# Lipids of gastrocnemius muscle mitochondria from resting high-capacity runner rats

High-capacity runner (HCR) rats were selectively bred for high intrinsic aerobic treadmill running capacity, in contrast to a companion low-capacity line. Mitochondria were isolated from frozen gastrocnemius muscle of rats at rest, and their lipids were profiled by reversed-phase LC-MS in negative ion mode, which detects acidic and ethanolamine phospholipids most readily.

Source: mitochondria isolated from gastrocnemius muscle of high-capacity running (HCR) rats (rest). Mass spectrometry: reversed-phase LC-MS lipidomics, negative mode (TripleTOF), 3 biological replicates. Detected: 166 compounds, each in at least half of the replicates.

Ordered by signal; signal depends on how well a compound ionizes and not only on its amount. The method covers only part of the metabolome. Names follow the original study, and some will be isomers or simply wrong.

PE 40:6; PE P-38:6; PE P-40:6; PE 38:4; FA 18:1; PC 38:6; PC 36:4; PE P-40:5; PC 34:2; PI 38:4; PE P-38:5; FA 18:2; PE 40:7; PE 36:2; PE 40:5; PC 34:1; PE 40:8; PE 38:5; PG 34:1; PC 38:5; PC 36:2; PC 36:3; PC 38:4.
PS 40:6; PI 40:6; PG 36:2; PI 38:2; FA 22:0; LPE 22:6; CL 72:8; PI 40:5; PE P-38:4; PC 36:1; PE 34:2; CL 72:7; PI 34:1; PE P-36:4; PC 40:6; PC 32:0; PG 34:2; Arachidonic acid; PE P-36:1; PE 38:3; PE 36:3; PC 42:10; PG 36:1.
PE P-34:0; PE P-34:2; PE 39:6; FA 20:1; CL 72:6; PC 40:5; PE P-34:1; FA 22:1; PC 40:7; PE 36:1; PC 32:1; FA 24:0; PS 38:4; PI 36:2; PS 41:6; PE P-36:3; PC 34:3; PI 38:5; PC 37:4; PC 35:2; CL 76:12; PE P-40:4; PG 35:1.
PE 37:4; PI 40:4; CL 76:11; PE P-38:3; CL 74:9; PG 44:12; PE 41:6; PE P-42:6; LPE 22:5; LPE 20:4; FA 20:2; CL 74:8; PE 39:4; PC 39:6; PE 38:7; PE 36:5; PG 36:3; LPE 18:0; PC 38:2; PE 34:1; PC 35:4; PE 39:5; PC 30:0.
PC 33:1; FA 24:1; PC 32:2; PG 36:0; CL 72:5; PC 33:2; PE 35:2; PE 42:9; PG 32:0; PE 39:7; CL 70:7; PG 40:7; FA 22:3; PI 36:4; PG 40:8; PG 38:4; PE 42:8; PE P-32:0; PC 36:0; PC 37:5; PE P-36:5; FA 22:2; PG 40:6.
PE 42:7; CL 74:7; PC 35:0; PE 37:2; PE P-35:1; PC 31:0; CL 70:6; PC 35:3; PI 34:2; PG 38:6; PI 38:6; PS 39:6; CL 80:15; PE P-38:2; PI 40:7; PC 37:2; PG 38:3; PG 38:5; PE 38:2; PG 36:4; PG 38:2; PG 33:0; PE P-33:0.
CL 70:4; PE 40:9; CL 70:5; PG 32:1; PC 33:0; CL 72:9; PG 35:2; PE 34:3; PG 33:1; PE P-38:1; PG 42:10; PC 35:5; CL 68:1; LPE 18:1; PC 30:1; CL 74:11; PE 32:0; PE P-32:1; PC 42:8; CL 70:3; PE 34:0; PE 32:1; PE 33:2.
CL 66:1; PE 36:6; PE P-34:3; CL 78:13; PC 42:1.

The most intense phospholipids are docosahexaenoate-containing species such as PE 40:6, PE 38:6 and the plasmalogens PE P-38:6 and PE P-40:6. Cardiolipin, found almost only in the inner mitochondrial membrane, appears mainly as CL 72:8 and CL 72:7, consistent with linoleate-rich muscle cardiolipin.